Pseudomonas putida PP_2687 (DUF403 domain-containing protein)

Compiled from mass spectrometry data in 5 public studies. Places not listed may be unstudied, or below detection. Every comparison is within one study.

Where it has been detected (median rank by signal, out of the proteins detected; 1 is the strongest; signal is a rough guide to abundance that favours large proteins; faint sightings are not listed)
  cultured cells; no. 640 of 2000 (5 studies, 490 to 1200)

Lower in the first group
  CRISPRi of PP_0226, PP_0597, PP_4678 vs control strain, in Pseudomonas putida KT2440 cultures: 1.6x (n=3)
  0.5 uM PQQ vs DMSO, start-phase culture, in Pseudomonas putida KT2440 cells: 1.7x (n=4)
  50 uM PQQ vs DMSO, start-phase culture, in Pseudomonas putida KT2440 cells: 3x (n=4)